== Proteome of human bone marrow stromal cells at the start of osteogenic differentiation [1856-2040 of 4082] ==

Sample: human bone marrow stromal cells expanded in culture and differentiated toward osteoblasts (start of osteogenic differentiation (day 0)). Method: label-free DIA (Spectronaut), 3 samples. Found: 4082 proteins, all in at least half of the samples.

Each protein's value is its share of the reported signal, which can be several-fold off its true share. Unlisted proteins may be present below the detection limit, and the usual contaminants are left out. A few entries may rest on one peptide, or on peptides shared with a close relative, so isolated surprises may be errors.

{"Gene name": "FBL", "Accession": "P22087", "Protein name": "rRNA 2'-O-methyltransferase fibrillarin", "Amount (ppm)": 58}
{"Gene name": "SEC24B", "Accession": "O95487", "Protein name": "Protein transport protein Sec24B", "Amount (ppm)": 58}
{"Gene name": "GRPEL1", "Accession": "Q9HAV7", "Protein name": "GrpE protein homolog 1, mitochondrial", "Amount (ppm)": 58}
{"Gene name": "SIRPA", "Accession": "P78324", "Protein name": "Tyrosine-protein phosphatase non-receptor type substrate 1", "Amount (ppm)": 58}
{"Gene name": "ABHD16A", "Accession": "O95870", "Protein name": "Phosphatidylserine lipase ABHD16A", "Amount (ppm)": 58}
{"Gene name": "COG7", "Accession": "P83436", "Protein name": "Conserved oligomeric Golgi complex subunit 7", "Amount (ppm)": 58}
{"Gene name": "SP100", "Accession": "P23497", "Protein name": "Nuclear autoantigen Sp-100", "Amount (ppm)": 58}
{"Gene name": "TPST1", "Accession": "O60507", "Protein name": "Protein-tyrosine sulfotransferase 1", "Amount (ppm)": 58}
{"Gene name": "AK5", "Accession": "Q9Y6K8", "Protein name": "Adenylate kinase isoenzyme 5", "Amount (ppm)": 57}
{"Gene name": "POGLUT1", "Accession": "Q8NBL1", "Protein name": "Protein O-glucosyltransferase 1", "Amount (ppm)": 57}
{"Gene name": "AFG2B", "Accession": "Q9BVQ7", "Protein name": "ATPase family gene 2 protein homolog B", "Amount (ppm)": 57}
{"Gene name": "SIPA1L1", "Accession": "O43166", "Protein name": "Signal-induced proliferation-associated 1-like protein 1", "Amount (ppm)": 57}
{"Gene name": "LDAH", "Accession": "Q9H6V9", "Protein name": "Lipid droplet-associated hydrolase", "Amount (ppm)": 57}
{"Gene name": "EEF1E1", "Accession": "O43324", "Protein name": "Eukaryotic translation elongation factor 1 epsilon-1", "Amount (ppm)": 57}
{"Gene name": "PLRG1", "Accession": "O43660", "Protein name": "Pleiotropic regulator 1", "Amount (ppm)": 57}
{"Gene name": "LMCD1", "Accession": "Q9NZU5", "Protein name": "LIM and cysteine-rich domains protein 1", "Amount (ppm)": 57}
{"Gene name": "ALDH16A1", "Accession": "Q8IZ83", "Protein name": "Aldehyde dehydrogenase family 16 member A1", "Amount (ppm)": 57}
{"Gene name": "UMPS", "Accession": "P11172", "Protein name": "Uridine 5'-monophosphate synthase", "Amount (ppm)": 57}
{"Gene name": "THBS2", "Accession": "P35442", "Protein name": "Thrombospondin-2", "Amount (ppm)": 57}
{"Gene name": "SMAD2", "Accession": "Q15796", "Protein name": "Mothers against decapentaplegic homolog 2", "Amount (ppm)": 57}
{"Gene name": "TPMT", "Accession": "P51580", "Protein name": "Thiopurine S-methyltransferase", "Amount (ppm)": 57}
{"Gene name": "APPL2", "Accession": "Q8NEU8", "Protein name": "DCC-interacting protein 13-beta", "Amount (ppm)": 57}
{"Gene name": "TCP11L1", "Accession": "Q9NUJ3", "Protein name": "T-complex protein 11-like protein 1", "Amount (ppm)": 57}
{"Gene name": "CZIB", "Accession": "Q9NWV4", "Protein name": "CXXC motif containing zinc binding protein", "Amount (ppm)": 57}
{"Gene name": "RPS27", "Accession": "P42677", "Protein name": "Small ribosomal subunit protein eS27", "Amount (ppm)": 57}
{"Gene name": "RPS24", "Accession": "P62847", "Protein name": "Small ribosomal subunit protein eS24", "Amount (ppm)": 57}
{"Gene name": "MACROH2A2", "Accession": "Q9P0M6", "Protein name": "Core histone macro-H2A.2", "Amount (ppm)": 57}
{"Gene name": "DPY19L1", "Accession": "A0A1B0GW05", "Protein name": "Dpy-19 like C-mannosyltransferase 1", "Amount (ppm)": 57}
{"Gene name": "SMARCD2", "Accession": "Q92925", "Protein name": "SWI/SNF-related matrix-associated actin-dependent regulator of chromatin subfamily D member 2", "Amount (ppm)": 57}
{"Gene name": "ELMOD2", "Accession": "Q8IZ81", "Protein name": "ELMO domain-containing protein 2", "Amount (ppm)": 57}
{"Gene name": "BICC1", "Accession": "Q9H694", "Protein name": "Protein bicaudal C homolog 1", "Amount (ppm)": 57}
{"Gene name": "TK2", "Accession": "O00142", "Protein name": "Thymidine kinase 2, mitochondrial", "Amount (ppm)": 57}
{"Gene name": "FHIP2A", "Accession": "Q5W0V3", "Protein name": "FHF complex subunit HOOK interacting protein 2A", "Amount (ppm)": 56}
{"Gene name": "EXOC8", "Accession": "Q8IYI6", "Protein name": "Exocyst complex component 8", "Amount (ppm)": 56}
{"Gene name": "GAPVD1", "Accession": "Q14C86", "Protein name": "GTPase-activating protein and VPS9 domain-containing protein 1", "Amount (ppm)": 56}
{"Gene name": "COG6", "Accession": "Q9Y2V7", "Protein name": "Conserved oligomeric Golgi complex subunit 6", "Amount (ppm)": 56}
{"Gene name": "SCAMP3", "Accession": "O14828", "Protein name": "Secretory carrier-associated membrane protein 3", "Amount (ppm)": 56}
{"Gene name": "MMUT", "Accession": "P22033", "Protein name": "Methylmalonyl-CoA mutase, mitochondrial", "Amount (ppm)": 56}
{"Gene name": "SLC16A1", "Accession": "P53985", "Protein name": "Monocarboxylate transporter 1", "Amount (ppm)": 56}
{"Gene name": "GSDME", "Accession": "O60443", "Protein name": "Gasdermin-E", "Amount (ppm)": 56}
{"Gene name": "RP2", "Accession": "O75695", "Protein name": "Protein XRP2", "Amount (ppm)": 56}
{"Gene name": "NCBP1", "Accession": "Q09161", "Protein name": "Nuclear cap-binding protein subunit 1", "Amount (ppm)": 56}
{"Gene name": "RPS4Y1", "Accession": "P22090", "Protein name": "Small ribosomal subunit protein eS4, Y isoform 1", "Amount (ppm)": 56}
{"Gene name": "PTX3", "Accession": "P26022", "Protein name": "Pentraxin-related protein PTX3", "Amount (ppm)": 56}
{"Gene name": "TSG101", "Accession": "Q99816", "Protein name": "Tumor susceptibility gene 101 protein", "Amount (ppm)": 56}
{"Gene name": "MRPS34", "Accession": "P82930", "Protein name": "Small ribosomal subunit protein mS34", "Amount (ppm)": 56}
{"Gene name": "SMC1A", "Accession": "Q14683", "Protein name": "Structural maintenance of chromosomes protein 1A", "Amount (ppm)": 56}
{"Gene name": "SGPL1", "Accession": "O95470", "Protein name": "Sphingosine-1-phosphate lyase 1", "Amount (ppm)": 56}
{"Gene name": "ASCC3", "Accession": "Q8N3C0", "Protein name": "Activating signal cointegrator 1 complex subunit 3", "Amount (ppm)": 56}
{"Gene name": "VPS13C", "Accession": "Q709C8", "Protein name": "Intermembrane lipid transfer protein VPS13C", "Amount (ppm)": 56}
{"Gene name": "PSME2", "Accession": "Q9UL46", "Protein name": "Proteasome activator complex subunit 2", "Amount (ppm)": 56}
{"Gene name": "RPS28", "Accession": "P62857", "Protein name": "Small ribosomal subunit protein eS28", "Amount (ppm)": 55}
{"Gene name": "GNL3", "Accession": "Q9BVP2", "Protein name": "Guanine nucleotide-binding protein-like 3", "Amount (ppm)": 55}
{"Gene name": "MINPP1", "Accession": "Q9UNW1", "Protein name": "Multiple inositol polyphosphate phosphatase 1", "Amount (ppm)": 55}
{"Gene name": "ZC3H7B", "Accession": "Q9UGR2", "Protein name": "Zinc finger CCCH domain-containing protein 7B", "Amount (ppm)": 55}
{"Gene name": "CTNNBL1", "Accession": "Q8WYA6", "Protein name": "Beta-catenin-like protein 1", "Amount (ppm)": 55}
{"Gene name": "GNG12", "Accession": "Q9UBI6", "Protein name": "Guanine nucleotide-binding protein G(I)/G(S)/G(O) subunit gamma-12", "Amount (ppm)": 55}
{"Gene name": "SART3", "Accession": "Q15020", "Protein name": "Spliceosome associated factor 3, U4/U6 recycling protein", "Amount (ppm)": 55}
{"Gene name": "TBC1D13", "Accession": "Q9NVG8", "Protein name": "TBC1 domain family member 13", "Amount (ppm)": 55}
{"Gene name": "MGST3", "Accession": "O14880", "Protein name": "Glutathione S-transferase 3, mitochondrial", "Amount (ppm)": 55}
{"Gene name": "MICAL1", "Accession": "Q8TDZ2", "Protein name": "[F-actin]-monooxygenase MICAL1", "Amount (ppm)": 55}
{"Gene name": "AASDHPPT", "Accession": "Q9NRN7", "Protein name": "L-aminoadipate-semialdehyde dehydrogenase-phosphopantetheinyl transferase", "Amount (ppm)": 55}
{"Gene name": "RAP2B", "Accession": "P61225", "Protein name": "Ras-related protein Rap-2b", "Amount (ppm)": 55}
{"Gene name": "PALS2", "Accession": "Q9NZW5", "Protein name": "Protein PALS2", "Amount (ppm)": 55}
{"Gene name": "NAGA", "Accession": "P17050", "Protein name": "Alpha-N-acetylgalactosaminidase", "Amount (ppm)": 55}
{"Gene name": "NHERF1", "Accession": "O14745", "Protein name": "Na(+)/H(+) exchange regulatory cofactor NHE-RF1", "Amount (ppm)": 55}
{"Gene name": "FH", "Accession": "P07954", "Protein name": "Fumarate hydratase, mitochondrial", "Amount (ppm)": 55}
{"Gene name": "SEMA7A", "Accession": "O75326", "Protein name": "Semaphorin-7A", "Amount (ppm)": 55}
{"Gene name": "ATP6V1D", "Accession": "Q9Y5K8", "Protein name": "V-type proton ATPase subunit D", "Amount (ppm)": 55}
{"Gene name": "ATP5PB", "Accession": "P24539", "Protein name": "ATP synthase peripheral stalk subunit b, mitochondrial", "Amount (ppm)": 55}
{"Gene name": "NID1", "Accession": "P14543", "Protein name": "Nidogen-1", "Amount (ppm)": 55}
{"Gene name": "PPM1F", "Accession": "P49593", "Protein name": "Protein phosphatase 1F", "Amount (ppm)": 55}
{"Gene name": "EXOC5", "Accession": "O00471", "Protein name": "Exocyst complex component 5", "Amount (ppm)": 55}
{"Gene name": "AKT1S1", "Accession": "Q96B36", "Protein name": "Proline-rich AKT1 substrate 1", "Amount (ppm)": 55}
{"Gene name": "AFG3L2", "Accession": "Q9Y4W6", "Protein name": "Mitochondrial inner membrane m-AAA protease component AFG3L2", "Amount (ppm)": 55}
{"Gene name": "ECH1", "Accession": "Q13011", "Protein name": "Delta(3,5)-Delta(2,4)-dienoyl-CoA isomerase, mitochondrial", "Amount (ppm)": 55}
{"Gene name": "MICALL2", "Accession": "Q8IY33", "Protein name": "MICAL-like protein 2", "Amount (ppm)": 55}
{"Gene name": "SPCS2", "Accession": "Q15005", "Protein name": "Signal peptidase complex subunit 2", "Amount (ppm)": 54}
{"Gene name": "NOC2L", "Accession": "Q9Y3T9", "Protein name": "Nucleolar complex protein 2 homolog", "Amount (ppm)": 54}
{"Gene name": "DR1", "Accession": "Q01658", "Protein name": "Protein Dr1", "Amount (ppm)": 54}
{"Gene name": "SF3A1", "Accession": "Q15459", "Protein name": "Splicing factor 3A subunit 1", "Amount (ppm)": 54}
{"Gene name": "PIP4K2A", "Accession": "P48426", "Protein name": "Phosphatidylinositol 5-phosphate 4-kinase type-2 alpha", "Amount (ppm)": 54}
{"Gene name": "NPEPL1", "Accession": "Q8NDH3", "Protein name": "Probable aminopeptidase NPEPL1", "Amount (ppm)": 54}
{"Gene name": "ILVBL", "Accession": "A1L0T0", "Protein name": "2-hydroxyacyl-CoA lyase 2", "Amount (ppm)": 54}
{"Gene name": "SLC2A3/SLC2A14", "Accession": "P11169", "Protein name": "Solute carrier family 2, facilitated glucose transporter member 3", "Amount (ppm)": 54}
{"Gene name": "GAR1", "Accession": "Q9NY12", "Protein name": "H/ACA ribonucleoprotein complex subunit 1", "Amount (ppm)": 54}
{"Gene name": "FKBP1A", "Accession": "P62942", "Protein name": "Peptidyl-prolyl cis-trans isomerase FKBP1A", "Amount (ppm)": 54}
{"Gene name": "EXOC3", "Accession": "O60645", "Protein name": "Exocyst complex component 3", "Amount (ppm)": 54}
{"Gene name": "DHX30", "Accession": "Q7L2E3", "Protein name": "ATP-dependent RNA helicase DHX30", "Amount (ppm)": 54}
{"Gene name": "DNAJC11", "Accession": "Q9NVH1", "Protein name": "DnaJ homolog subfamily C member 11", "Amount (ppm)": 54}
{"Gene name": "IAH1", "Accession": "Q2TAA2", "Protein name": "Isoamyl acetate-hydrolyzing esterase 1 homolog", "Amount (ppm)": 54}
{"Gene name": "RPF2", "Accession": "Q9H7B2", "Protein name": "Ribosome production factor 2 homolog", "Amount (ppm)": 54}
{"Gene name": "SLC39A14", "Accession": "Q15043", "Protein name": "Metal cation symporter ZIP14", "Amount (ppm)": 54}
{"Gene name": "ALG2", "Accession": "Q9H553", "Protein name": "Alpha-1,3/1,6-mannosyltransferase ALG2", "Amount (ppm)": 54}
{"Gene name": "GRB2", "Accession": "P62993", "Protein name": "Growth factor receptor-bound protein 2", "Amount (ppm)": 54}
{"Gene name": "OSTF1", "Accession": "Q92882", "Protein name": "Osteoclast-stimulating factor 1", "Amount (ppm)": 54}
{"Gene name": "CLCC1", "Accession": "Q96S66", "Protein name": "Chloride channel CLIC-like protein 1", "Amount (ppm)": 54}
{"Gene name": "TAX1BP3", "Accession": "O14907", "Protein name": "Tax1-binding protein 3", "Amount (ppm)": 54}
{"Gene name": "RBMS2", "Accession": "Q15434", "Protein name": "RNA-binding motif, single-stranded-interacting protein 2", "Amount (ppm)": 53}
{"Gene name": "EPB41L1", "Accession": "Q9H4G0", "Protein name": "Band 4.1-like protein 1", "Amount (ppm)": 53}
{"Gene name": "CHMP6", "Accession": "Q96FZ7", "Protein name": "Charged multivesicular body protein 6", "Amount (ppm)": 53}
{"Gene name": "CMAS", "Accession": "Q8NFW8", "Protein name": "N-acylneuraminate cytidylyltransferase", "Amount (ppm)": 53}
{"Gene name": "UBA7", "Accession": "P41226", "Protein name": "Ubiquitin-like modifier-activating enzyme 7", "Amount (ppm)": 53}
{"Gene name": "SAMHD1", "Accession": "Q9Y3Z3", "Protein name": "Deoxynucleoside triphosphate triphosphohydrolase SAMHD1", "Amount (ppm)": 53}
{"Gene name": "ALDH6A1", "Accession": "Q02252", "Protein name": "Methylmalonate-semialdehyde/malonate-semialdehyde dehydrogenase [acylating], mitochondrial", "Amount (ppm)": 53}
{"Gene name": "CNTNAP1", "Accession": "P78357", "Protein name": "Contactin-associated protein 1", "Amount (ppm)": 53}
{"Gene name": "ATL1", "Accession": "Q8WXF7", "Protein name": "Atlastin-1", "Amount (ppm)": 53}
{"Gene name": "APP", "Accession": "P05067", "Protein name": "Amyloid-beta precursor protein", "Amount (ppm)": 53}
{"Gene name": "ARMCX2", "Accession": "Q7L311", "Protein name": "Armadillo repeat-containing X-linked protein 2", "Amount (ppm)": 53}
{"Gene name": "SERPINB7", "Accession": "O75635", "Protein name": "Serpin B7", "Amount (ppm)": 53}
{"Gene name": "TSR1", "Accession": "Q2NL82", "Protein name": "Pre-rRNA-processing protein TSR1 homolog", "Amount (ppm)": 53}
{"Gene name": "AACS", "Accession": "Q86V21", "Protein name": "Acetoacetyl-CoA synthetase", "Amount (ppm)": 53}
{"Gene name": "HS1BP3", "Accession": "Q53T59", "Protein name": "HCLS1-binding protein 3", "Amount (ppm)": 53}
{"Gene name": "GSK3B", "Accession": "P49841", "Protein name": "Glycogen synthase kinase-3 beta", "Amount (ppm)": 53}
{"Gene name": "ITPR3", "Accession": "Q14573", "Protein name": "Inositol 1,4,5-trisphosphate-gated calcium channel ITPR3", "Amount (ppm)": 53}
{"Gene name": "BMS1", "Accession": "Q14692", "Protein name": "Ribosome biogenesis protein BMS1 homolog", "Amount (ppm)": 53}
{"Gene name": "DTD1", "Accession": "Q8TEA8", "Protein name": "D-aminoacyl-tRNA deacylase 1", "Amount (ppm)": 53}
{"Gene name": "HTRA1", "Accession": "Q92743", "Protein name": "Serine protease HTRA1", "Amount (ppm)": 53}
{"Gene name": "VAV2", "Accession": "P52735", "Protein name": "Guanine nucleotide exchange factor VAV2", "Amount (ppm)": 53}
{"Gene name": "CD276", "Accession": "Q5ZPR3", "Protein name": "CD276 antigen", "Amount (ppm)": 53}
{"Gene name": "ATP2B4", "Accession": "P23634", "Protein name": "Plasma membrane calcium-transporting ATPase 4", "Amount (ppm)": 53}
{"Gene name": "CLTB", "Accession": "P09497", "Protein name": "Clathrin light chain B", "Amount (ppm)": 53}
{"Gene name": "NAPG", "Accession": "Q99747", "Protein name": "Gamma-soluble NSF attachment protein", "Amount (ppm)": 53}
{"Gene name": "SLC25A12", "Accession": "O75746", "Protein name": "Electrogenic aspartate/glutamate antiporter SLC25A12, mitochondrial", "Amount (ppm)": 52}
{"Gene name": "CUL3", "Accession": "Q13618", "Protein name": "Cullin-3", "Amount (ppm)": 52}
{"Gene name": "MANF", "Accession": "P55145", "Protein name": "Mesencephalic astrocyte-derived neurotrophic factor", "Amount (ppm)": 52}
{"Gene name": "CUL1", "Accession": "Q13616", "Protein name": "Cullin-1", "Amount (ppm)": 52}
{"Gene name": "SLC1A4", "Accession": "P43007", "Protein name": "Neutral amino acid transporter A", "Amount (ppm)": 52}
{"Gene name": "MOB1B/MOB1A", "Accession": "Q7L9L4", "Protein name": "MOB kinase activator 1B", "Amount (ppm)": 52}
{"Gene name": "ANO10", "Accession": "Q9NW15", "Protein name": "Anoctamin-10", "Amount (ppm)": 52}
{"Gene name": "GLTP", "Accession": "Q9NZD2", "Protein name": "Glycolipid transfer protein", "Amount (ppm)": 52}
{"Gene name": "ABCD3", "Accession": "P28288", "Protein name": "ATP-binding cassette sub-family D member 3", "Amount (ppm)": 52}
{"Gene name": "LMBRD1", "Accession": "Q9NUN5", "Protein name": "Lysosomal cobalamin transport escort protein LMBD1", "Amount (ppm)": 52}
{"Gene name": "ARFGAP3", "Accession": "Q9NP61", "Protein name": "ADP-ribosylation factor GTPase-activating protein 3", "Amount (ppm)": 52}
{"Gene name": "GHDC", "Accession": "Q8N2G8", "Protein name": "GH3 domain-containing protein", "Amount (ppm)": 52}
{"Gene name": "ENDOG", "Accession": "Q14249", "Protein name": "Endonuclease G, mitochondrial", "Amount (ppm)": 52}
{"Gene name": "ALG3", "Accession": "Q92685", "Protein name": "Dol-P-Man:Man(5)GlcNAc(2)-PP-Dol alpha-1,3-mannosyltransferase", "Amount (ppm)": 52}
{"Gene name": "RNMT", "Accession": "O43148", "Protein name": "mRNA cap guanine-N(7) methyltransferase", "Amount (ppm)": 52}
{"Gene name": "EML2", "Accession": "O95834", "Protein name": "Echinoderm microtubule-associated protein-like 2", "Amount (ppm)": 52}
{"Gene name": "EXOC4", "Accession": "Q96A65", "Protein name": "Exocyst complex component 4", "Amount (ppm)": 52}
{"Gene name": "PCYT1A", "Accession": "P49585", "Protein name": "Choline-phosphate cytidylyltransferase A", "Amount (ppm)": 52}
{"Gene name": "BNIP2/ATCAY", "Accession": "Q12982", "Protein name": "BCL2/adenovirus E1B 19 kDa protein-interacting protein 2", "Amount (ppm)": 52}
{"Gene name": "SCRIB", "Accession": "Q14160", "Protein name": "Protein scribble homolog", "Amount (ppm)": 52}
{"Gene name": "MAP7D1", "Accession": "Q3KQU3", "Protein name": "MAP7 domain-containing protein 1", "Amount (ppm)": 52}
{"Gene name": "NGLY1", "Accession": "Q96IV0", "Protein name": "Peptide-N(4)-(N-acetyl-beta-glucosaminyl)asparagine amidase", "Amount (ppm)": 52}
{"Gene name": "THUMPD3", "Accession": "Q9BV44", "Protein name": "tRNA (guanine(6)-N(2))-methyltransferase THUMP3", "Amount (ppm)": 52}
{"Gene name": "C1GALT1", "Accession": "Q9NS00", "Protein name": "Glycoprotein-N-acetylgalactosamine 3-beta-galactosyltransferase 1", "Amount (ppm)": 51}
{"Gene name": "GGH", "Accession": "Q92820", "Protein name": "Gamma-glutamyl hydrolase", "Amount (ppm)": 51}
{"Gene name": "AMFR", "Accession": "Q9UKV5", "Protein name": "E3 ubiquitin-protein ligase AMFR", "Amount (ppm)": 51}
{"Gene name": "PNN", "Accession": "Q9H307", "Protein name": "Pinin", "Amount (ppm)": 51}
{"Gene name": "MFSD10", "Accession": "Q14728", "Protein name": "Major facilitator superfamily domain-containing protein 10", "Amount (ppm)": 51}
{"Gene name": "PSMG1", "Accession": "O95456", "Protein name": "Proteasome assembly chaperone 1", "Amount (ppm)": 51}
{"Gene name": "RAB3GAP1", "Accession": "Q15042", "Protein name": "Rab3 GTPase-activating protein catalytic subunit", "Amount (ppm)": 51}
{"Gene name": "MTCH1", "Accession": "Q9NZJ7", "Protein name": "Mitochondrial carrier homolog 1", "Amount (ppm)": 51}
{"Gene name": "LAMTOR3", "Accession": "Q9UHA4", "Protein name": "Ragulator complex protein LAMTOR3", "Amount (ppm)": 51}
{"Gene name": "LSM1", "Accession": "O15116", "Protein name": "U6 snRNA-associated Sm-like protein LSm1", "Amount (ppm)": 51}
{"Gene name": "CNOT2", "Accession": "Q9NZN8", "Protein name": "CCR4-NOT transcription complex subunit 2", "Amount (ppm)": 51}
{"Gene name": "PXN", "Accession": "P49023", "Protein name": "Paxillin", "Amount (ppm)": 51}
{"Gene name": "ELP1", "Accession": "O95163", "Protein name": "Elongator complex protein 1", "Amount (ppm)": 51}
{"Gene name": "PI4KA", "Accession": "P42356", "Protein name": "Phosphatidylinositol 4-kinase alpha", "Amount (ppm)": 51}
{"Gene name": "EPG5", "Accession": "Q9HCE0", "Protein name": "Ectopic P granules protein 5 homolog", "Amount (ppm)": 51}
{"Gene name": "WDFY1", "Accession": "Q8IWB7", "Protein name": "WD repeat and FYVE domain-containing protein 1", "Amount (ppm)": 51}
{"Gene name": "EPS8", "Accession": "Q12929", "Protein name": "Epidermal growth factor receptor kinase substrate 8", "Amount (ppm)": 51}
{"Gene name": "CDC42EP1", "Accession": "Q00587", "Protein name": "Cdc42 effector protein 1", "Amount (ppm)": 51}
{"Gene name": "EIF2B1", "Accession": "Q14232", "Protein name": "Translation initiation factor eIF2B subunit alpha", "Amount (ppm)": 51}
{"Gene name": "VPS11", "Accession": "Q9H270", "Protein name": "Vacuolar protein sorting-associated protein 11 homolog", "Amount (ppm)": 51}
{"Gene name": "VPS16", "Accession": "Q9H269", "Protein name": "Vacuolar protein sorting-associated protein 16 homolog", "Amount (ppm)": 51}
{"Gene name": "RAB27B/RAB27A", "Accession": "O00194", "Protein name": "Ras-related protein Rab-27B", "Amount (ppm)": 51}
{"Gene name": "TMEM126A", "Accession": "Q9H061", "Protein name": "Transmembrane protein 126A", "Amount (ppm)": 51}
{"Gene name": "LOXL2", "Accession": "Q9Y4K0", "Protein name": "Lysyl oxidase homolog 2", "Amount (ppm)": 51}
{"Gene name": "LTBP2", "Accession": "Q14767", "Protein name": "Latent-transforming growth factor beta-binding protein 2", "Amount (ppm)": 51}
{"Gene name": "COMMD2", "Accession": "Q86X83", "Protein name": "COMM domain-containing protein 2", "Amount (ppm)": 50}
{"Gene name": "PRKRA", "Accession": "O75569", "Protein name": "Interferon-inducible double-stranded RNA-dependent protein kinase activator A", "Amount (ppm)": 50}
{"Gene name": "TIMM44", "Accession": "O43615", "Protein name": "Mitochondrial import inner membrane translocase subunit TIM44", "Amount (ppm)": 50}
{"Gene name": "UBE4A", "Accession": "Q14139", "Protein name": "Ubiquitin conjugation factor E4 A", "Amount (ppm)": 50}
{"Gene name": "BAIAP2", "Accession": "Q9UQB8", "Protein name": "BAR/IMD domain-containing adapter protein 2", "Amount (ppm)": 50}
{"Gene name": "CHPF", "Accession": "Q8IZ52", "Protein name": "Chondroitin sulfate synthase 2", "Amount (ppm)": 50}
{"Gene name": "TSN", "Accession": "Q15631", "Protein name": "Translin", "Amount (ppm)": 50}
{"Gene name": "DTYMK", "Accession": "P23919", "Protein name": "Thymidylate kinase", "Amount (ppm)": 50}
{"Gene name": "RAB1B", "Accession": "Q9H0U4", "Protein name": "Ras-related protein Rab-1B", "Amount (ppm)": 50}
{"Gene name": "EXOC1", "Accession": "Q9NV70", "Protein name": "Exocyst complex component 1", "Amount (ppm)": 50}
{"Gene name": "TBCD", "Accession": "Q9BTW9", "Protein name": "Tubulin-specific chaperone D", "Amount (ppm)": 50}
{"Gene name": "CDH2", "Accession": "P19022", "Protein name": "Cadherin-2", "Amount (ppm)": 50}
{"Gene name": "CRIP2", "Accession": "P52943", "Protein name": "Cysteine-rich protein 2", "Amount (ppm)": 50}
{"Gene name": "GIPC1", "Accession": "O14908", "Protein name": "PDZ domain-containing protein GIPC1", "Amount (ppm)": 50}